Ppp1r1b (Protein phosphatase 1 regulatory subunit 1B), Mus musculus

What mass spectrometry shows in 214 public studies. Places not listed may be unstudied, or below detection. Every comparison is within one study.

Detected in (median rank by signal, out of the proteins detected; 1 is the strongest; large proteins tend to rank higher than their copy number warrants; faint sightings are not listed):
striatum: #160 of 4700 (11 studies, middle half 140 to 530)
caudate putamen: #120 of 1500 (1 study)
nucleus accumbens: #170 of 1700 (4 studies, 100 to 200)
colon crypt stem cells: #180 of 1600 (1 study)
somatosensory cortex: #89 of 250 (1 study)
distal colon: #440 of 6000 (1 study)
frontal cortex: #410 of 4200 (3 studies, 45 to 760)
colon absorptive progenitor cells: #280 of 1600 (1 study)
large intestine: #620 of 7300 (1 study)
proximal colon: #570 of 5900 (1 study)
colon tuft cells: #220 of 830 (1 study)
ileum: #610 of 6100 (1 study)
corpus callosum: #570 of 5100 (2 studies, 550 to 580)
colon enterocytes: #310 of 1500 (1 study)
colon secretory progenitor cells: #280 of 1100 (1 study)
cecum: #540 of 4200 (1 study)
ventral mesencephalon: #350 of 1500 (1 study)
brain endothelial cells: #650 of 4900 (4 studies, 350 to 1200)
intestinal juice: #180 of 360 (1 study)
intestinal organoids: #650 of 4600 (3 studies, 290 to 800)
cortex: #490 of 2500 (5 studies, 220 to 1100)
intestine: #960 of 7600 (3 studies, 840 to 1200)
brain interstitial fluid: #260 of 510 (1 study)
brain: #780 of 4400 (43 studies, middle half 510 to 1800)
cochlea: #430 of 1300 (1 study)
olfactory bulb: #940 of 5200 (2 studies, 930 to 960)
submandibular gland: #830 of 3900 (1 study)
dentate gyrus: #950 of 4700 (1 study)
colonic mucus: #550 of 1500 (1 study)
cerebellum: #840 of 3400 (13 studies, middle half 590 to 960)
medial forebrain bundle: #560 of 1500 (1 study)
sublingual gland: #930 of 3900 (1 study)
colon: #900 of 3400 (11 studies, middle half 690 to 1100)
colon (Mus musculus with Citrobacter rodentium): #1100 of 4700 (1 study)
intestinal crypts: #950 of 3800 (2 studies, 760 to 1100)
Paneth cells: #1200 of 4600 (1 study)
Purkinje cells: #1000 of 2600 (1 study)
cerebral cortex: #1400 of 5000 (13 studies, middle half 650 to 1900)
left atrium: #1500 of 5500 (1 study)
Paneth cells (Mus musculus with Salmonella enterica): #1400 of 4600 (1 study)
jejunum: #1700 of 6700 (2 studies, 630 to 2800)
motor cortex: #960 of 2100 (1 study)
intestinal epithelial cells: #1800 of 7300 (1 study)
forebrain excitatory neurons: #1500 of 4700 (1 study)
ileum (Mus musculus with Schistosoma mansoni): #720 of 1100 (1 study)
hypothalamus: #1600 of 5000 (8 studies, middle half 1200 to 1800)
colon epithelial cells: #1800 of 5800 (4 studies, 1200 to 3500)
lacrimal gland: #890 of 1500 (1 study)
small intestine: #1900 of 6000 (2 studies, 530 to 3200)
thalamus: #1700 of 5200 (2 studies, 670 to 2800)
forebrain: #1700 of 4700 (2 studies, 270 to 3100)
small intestine epithelium: #1800 of 4200 (2 studies, 1000 to 2600)
midbrain: #2000 of 5100 (1 study)
stomach: #2500 of 7400 (2 studies, 2400 to 2600)
hippocampus: #1900 of 4300 (34 studies, middle half 1100 to 2400)
circle of Willis: #1900 of 4000 (1 study)
spinal cord: #1800 of 3500 (3 studies, 1600 to 2000)
mixed forebrain culture: #1800 of 3300 (1 study)
prefrontal cortex: #2700 of 6200 (3 studies, 1900 to 3200)
colon epithelium (Mus musculus with Citrobacter rodentium): #2700 of 6300 (1 study)
spinal cord stem cell cultures: #3100 of 7700 (1 study)
microglia: #2900 of 7000 (3 studies, 2600 to 3500)
alveolar type 2 cells: #2200 of 3700 (1 study)
cortical neurons: #3200 of 7700 (2 studies, 1900 to 4400)
ventral tegmental area: #2100 of 3200 (1 study)
cultured hippocampal neurons: #2500 of 4400 (1 study)
astrocytes: #3200 of 6800 (2 studies, 1300 to 5100)
kidney: #3200 of 6600 (10 studies, middle half 2100 to 4100)
pancreas: #3600 of 7400 (2 studies, 3300 to 3900)
embryonic cerebral cortex: #3300 of 6200 (2 studies, 3100 to 3500)
primary neurons: #3000 of 5000 (2 studies, 510 to 5500)
right atrium: #3400 of 5500 (1 study)
lung: #4000 of 6800 (2 studies, 2500 to 5500)
paw skin: #4300 of 6900 (2 studies, 3700 to 4800)
kidney tubules: #4300 of 6600 (1 study)
spermatocytes: #4500 of 7000 (1 study)

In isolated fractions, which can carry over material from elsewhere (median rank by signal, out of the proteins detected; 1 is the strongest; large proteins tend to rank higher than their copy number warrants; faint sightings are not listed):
striatum, synaptosomes: #790 of 7800 (1 study)
cortical neuron soma, soma: #1100 of 5800 (1 study)
cerebral cortex, cytosol: #1300 of 8200 (1 study)
cortical neuron neurites, neurites: #1000 of 4500 (1 study)
synaptosomes: #890 of 3000 (1 study)

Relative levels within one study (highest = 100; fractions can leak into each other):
left atrium 100, right atrium 18
cerebellum 100, cerebral cortex 34, hippocampus 32
brain 100, kidney 19, liver 11
large intestine 100, small intestine 75, brain 68, kidney 25, down to stomach 19
striatum 100, frontal cortex 77, olfactory bulb 52, tectum 51, down to hippocampus 14

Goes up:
4 weeks vs 1 week of age — brain of C57BL/6J mice — 2.9-fold (n=9)
hepatocyte Tsc1 knockout vs wild type — livers of adult female mice after 24 h fasting — 4.4-fold (n=4)
hepatocyte Atg7 knockout with p62 S351A vs control — cytoplasmic fraction of livers from 3-month-old C57BL/6 mice — 32-fold
spared nerve injury vs sham surgery, 14 days after — sciatic nerve of 4-week-old male mice — 1.6-fold (n=6)

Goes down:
germ-free vs conventional microbiota — cecum of adult female C57BL/6J mice — 1.6-fold (n=7)
neonatal vs normal-hearing adult — cochleae of male BALB/c mice vs cochleae of adult male BALB/c mice — 1.9-fold (n=3)
DSS-induced colitis vs healthy control — colon of adult C57BL/6 mice — 2.2-fold (n=2)
epithelial Dhps deletion vs floxed control, both infected with Citrobacter rodentium — isolated colonic epithelial cells of mice — 7.7-fold (n=3)
wild-type C. rodentium-attached cells (6 dpi) vs uninfected — EpCAM+ colonic epithelial cells sorted from distal colon of C57BL/6 mice — 2.3-fold (n=3)
CRM12 C. rodentium-attached cells (6 dpi) vs uninfected — EpCAM+ colonic epithelial cells sorted from distal colon of C57BL/6 mice — 2.3-fold (n=3)
C. rodentium-attached vs non-attached cells, wild-type infection at 6 dpi — EpCAM+ colonic epithelial cells sorted from distal colon of C57BL/6 mice — 1.8-fold (n=3)
C. rodentium-attached vs non-attached cells, CRM12 infection at 6 dpi — EpCAM+ colonic epithelial cells sorted from distal colon of C57BL/6 mice — 1.7-fold (n=3)
differentiated enterocyte-like state (Wnt inhibition with IWP-2) vs crypt-like state (Wnt stimulation with CHIR99021) — mini-gut organoids grown from mouse Lgr5+ intestinal stem cells in Matrigel — 2-fold (n=3)
differentiated (Wnt inhibition, IWP-2) vs crypt-like (Wnt stimulation, CHIR99021) — mini-gut organoids grown in Matrigel from mouse Lgr5+ intestinal stem cells — 2-fold (n=3)
4 weeks vs 1 week of age — kidney of C57BL/6J mice — 1.9-fold (n=10)
bleomycin-induced fibrosis at day 28 vs healthy day 0 — lung tissue of mice — 2.8-fold (n=4)
24 h 2D culture of primary hepatocytes vs whole liver — primary hepatocytes isolated from liver of adult male C57BL/6NTac mice and 2D-cultured vs liver of adult male C57BL/6NTac mice — quantified only in Liver (n=8)
zygotene vs leptotene spermatocytes — sorted male germ cells from mouse testis — 2.2-fold (n=3)
early pachytene vs zygotene spermatocytes — sorted male germ cells from mouse testis — 2.3-fold (n=3)
R6/2 vs non-carrier, both with astrocyte-targeted ZFP — striatum of mice — 7.1-fold (n=3)
glutamatergic neuron-specific Fbxo7 knockout vs wild type — synaptic membrane fraction from striatum of mice — 2.2-fold (n=3)

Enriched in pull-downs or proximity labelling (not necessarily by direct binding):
astrocyte TurboID pull-down vs tdTomato control pull-down, both PBS-injected — streptavidin pull-downs of biotinylated proteins from cortex of adult mice with astrocyte-specific AAV expression — 3.5-fold (n=3)
astrocyte TurboID pull-down vs tdTomato control pull-down, both LPS-injected — streptavidin pull-downs of biotinylated proteins from cortex of adult mice with astrocyte-specific AAV expression — 9.3-fold (n=3)
TH-Cre;Rosa26-TurboID biotinylated-protein pull-down vs wild-type without TurboID — streptavidin pull-downs from brainstem of adult mice — quantified only in TurboID mice (n=3)
APEX2-CDK3 proximity labeling vs control AAV — biotin-phenol proximity-labeled streptavidin pull-downs from AAV-infected primary mouse cortical neurons — 6.9-fold (n=3)

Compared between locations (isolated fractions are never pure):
isolated brain endothelial cells vs full brain tissue — Mus musculus — 3.2-fold lower (n=4)
cerebellum vs hippocampus, males — Mus musculus synaptic membranes — 3.8-fold higher (n=4)
cerebellum vs frontal cortex — Mus musculus — 1.8-fold lower (n=8)
kidney vs brain — Mus musculus — 5.4-fold lower (n=2)
kidney vs liver, ZT4 — Mus musculus nuclear extract — quantified only in Kidney ZT4 (n=3)
left atrium vs left ventricle — heart tissue of mice — quantified only in left atrium (n=3)
Lgr5-high cells vs Lgr5-low cells — Mus musculus — 2.4-fold higher (n=12)
liver vs brain — Mus musculus — 9.3-fold lower (n=2)
epithelial cell-enriched fraction vs whole jejunum tissue — Mus musculus — 1.6-fold lower (n=9)

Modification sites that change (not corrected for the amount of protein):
S192 phosphorylation (Q60829): ErbB2 knock-in with ERRα knockout vs wild type — hearts of 15-week-old male FVB mice — quantified only in KI:KO (n=5)
S45 and/or S46 phosphorylation (Q60829): ERRα knockout vs wild type — hearts of 15-week-old male FVB mice — quantified only in ERRα KO (n=5)
S46 phosphorylation (Q60829): TrkC D240A;D242A knock-in vs wild type — cortex of 4-6 week-old mice — 1.5-fold lower (n=4)
S97 phosphorylation (Q60829): HBSS starvation (1 h) vs fed DMEM, in ULK1-re-expressing cells — ULK1/ULK2 double knockout mouse embryonic fibroblasts — 2.2-fold lower (n=5)